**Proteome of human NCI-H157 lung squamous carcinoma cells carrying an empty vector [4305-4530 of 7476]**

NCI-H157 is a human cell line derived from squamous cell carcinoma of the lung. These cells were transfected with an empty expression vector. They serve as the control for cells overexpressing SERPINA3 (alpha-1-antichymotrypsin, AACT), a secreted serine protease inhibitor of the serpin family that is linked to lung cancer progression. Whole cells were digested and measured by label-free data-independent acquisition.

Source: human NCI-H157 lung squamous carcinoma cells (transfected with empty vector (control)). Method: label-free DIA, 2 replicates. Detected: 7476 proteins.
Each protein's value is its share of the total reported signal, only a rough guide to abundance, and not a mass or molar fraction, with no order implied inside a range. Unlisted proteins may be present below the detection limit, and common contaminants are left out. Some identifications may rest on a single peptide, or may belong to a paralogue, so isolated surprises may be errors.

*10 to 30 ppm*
gene	protein id
AAK1	Q2M2I8
AAR2	Q9Y312
ABCA3	Q99758
ADAM15	Q13444
AGAP3	Q96P47
ANAPC13	Q9BS18
ANXA8	P13928
APAF1	O14727
ARID2	Q68CP9
ARMC10	Q8N2F6
ARRB1	P49407
ASCC1	Q8N9N2
ATG16L1	Q676U5
ATG5	Q9H1Y0
BECN1	Q14457
BLTP3A	Q6BDS2
C8orf82	Q6P1X6
CA5B	Q9Y2D0
CBL	P22681
CBX4	O00257
CCDC85C	A6NKD9
CCNH	P51946
CEP250	Q9BV73
CES2	O00748
CFAP36	Q96G28
CHAC2	Q8WUX2
CHAF1A	Q13111
CHD2	O14647
CHD7	Q9P2D1
CHD8	Q9HCK8
CHEK2	O96017
CHKA	P35790
CIZ1	Q9ULV3
CKM	P06732
CMSS1	Q9BQ75
CNOT4	O95628
COQ8A	Q8NI60
CPLX1	O14810
CREBBP	Q92793
CREG1	O75629
CRYBG3	Q68DQ2
DAB2	P98082
DAGLB	Q8NCG7
DDX55	Q8NHQ9
DIS3L2	Q8IYB7
DLG1	Q12959
DNAAF5	Q86Y56
DNLZ	Q5SXM8
DPAGT1	Q9H3H5
DSCC1	Q9BVC3
DSN1	Q9H410
DVL2	O14641
DYNC2I2	Q96EX3
ECSIT	Q9BQ95
EIF2AK4	Q9P2K8
ELMOD2	Q8IZ81
EML2	O95834
ENDOG	Q14249
EPHX4	Q8IUS5
EPS8	Q12929
ESS2	Q96DF8
EXTL2	Q9UBQ6
FAHD1	Q6P587
FHIP1B	Q8N612
FMR1	Q06787
GAA	P10253
GDAP1	Q8TB36
GFM2	Q969S9
GGCX	P38435
GINS4	Q9BRT9
GMPR2	Q9P2T1
GOLGA7	Q7Z5G4
GOSR2	O14653
GSDMD	P57764
GSK3A	P49840
GSKIP	Q9P0R6
GTF2H5	Q6ZYL4
GTPBP3	Q969Y2
HAUS1	Q96CS2
HAUS4	Q9H6D7
HDHD3	Q9BSH5
HELZ2	Q9BYK8
HMG20A	Q9NP66
HNMT	P50135
HOOK3	Q86VS8
HS1BP3	Q53T59
IKBKG	Q9Y6K9
IMPACT	Q9P2X3
INPP1	P49441
INTS1	Q8N201
INTS10	Q9NVR2
INTS14	Q96SY0
INTS7	Q9NVH2
ITPR2	Q14571
KCMF1	Q9P0J7
KCNN4	O15554
KIF9	Q9HAQ2
LAMA5	O15230
LAMTOR4	Q0VGL1
LAPTM4B	Q86VI4
LDAH	Q9H6V9
LMF2	Q9BU23
LRRC8D	Q7L1W4
LTN1	O94822
LYRM4	Q9HD34
MADD	Q8WXG6
MAP2K7	O14733
MAP3K4	Q9Y6R4
MBD3	O95983
MDC1	Q14676
MED18	Q9BUE0
MEN1	O00255
METTL17	Q9H7H0
MLST8	Q9BVC4
MOB2	Q70IA6
MPC2	O95563
MPHOSPH6	Q99547
MRFAP1	Q9Y605
MRGBP	Q9NV56
MRPS17	Q9Y2R5
MRPS31	Q92665
MTERF4	Q7Z6M4
MTMR12	Q9C0I1
MZT1	Q08AG7
MZT2B	Q6NZ67
NABP1	Q96AH0
NCOR1	O75376
NCR3LG1	Q68D85
NEU1	Q99519
NFIB	O00712
NFKBIB	Q15653
NFXL1	Q6ZNB6
NIPA2	Q8N8Q9
NOPCHAP1	Q8N5I9
NSMCE2	Q96MF7
NUP42	O15504
OTUD4	Q01804
PAXBP1	Q9Y5B6
PCIF1	Q9H4Z3
PDCD2	Q16342
PDPK1	O15530
PHLPP1	O60346
PI4K2A	Q9BTU6
PIK3C2A	O00443
PLCH1	Q4KWH8
PLCXD1	Q9NUJ7
POLR3F	Q9H1D9
PPP1R9B	Q96SB3
PPP6R1	Q9UPN7
PRPF39	Q86UA1
PTTG1IP	P53801
PYGO2	Q9BRQ0
QTRT2	Q9H974
RBMXL1	Q96E39
RICTOR	Q6R327
RMND1	Q9NWS8
RNF10	Q8N5U6
RNF25	Q96BH1
RPAP1	Q9BWH6
RRM2B	Q7LG56
RXRA	P19793
SAMD1	Q6SPF0
SAMD4B	Q5PRF9
SCNM1	Q9BWG6
SEL1L	Q9UBV2
SH3BP5	O60239
SLC25A15	Q9Y619
SLC25A17	O43808
SLC25A19	Q9HC21
SLC7A6OS	Q96CW6
SMARCD2	Q92925
SMC5	Q8IY18
SMYD3	Q9H7B4
SNTA1	Q13424
SNX15	Q9NRS6
SPPL2A	Q8TCT8
STAM	Q92783
STAMBPL1	Q96FJ0
STARD3NL	O95772
STIM1	Q13586
STING1	Q86WV6
STK39	Q9UEW8
STRN4	Q9NRL3
STX16	O14662
SUDS3	Q9H7L9
SUPT4H1	P63272
SYNGR1	O43759
SYNJ1	O43426
TAF7	Q15545
TAOK3	Q9H2K8
TASOR	Q9UK61
TBC1D23	Q9NUY8
TERF2IP	Q9NYB0
TFE3	P19532
TIMM21	Q9BVV7
TIMM8A	O60220
TMEM167B	Q9NRX6
TMEM245	Q9H330
TMEM41B	Q5BJD5
TMEM63A	O94886
TOR1B	O14657
TPRKB	Q9Y3C4
TRAPPC13	A5PLN9
TRUB1	Q8WWH5
TTPAL	Q9BTX7
UBL3	O95164
UBR7	Q8N806
UEVLD	Q8IX04
URGCP	Q8TCY9
URI1	O94763
USE1	Q9NZ43
USP13	Q92995
VPS11	Q9H270
VPS52	Q8N1B4
VPS53	Q5VIR6
VTI1A	Q96AJ9
WDR41	Q9HAD4
WRNIP1	Q96S55
ZC3H13	Q5T200
ZC3H7B	Q9UGR2
ZNF511	Q8NB15
ZNF787	Q6DD87
ZNF830	Q96NB3
ZNFX1	Q9P2E3
ZSWIM8	A7E2V4
ZWILCH	Q9H900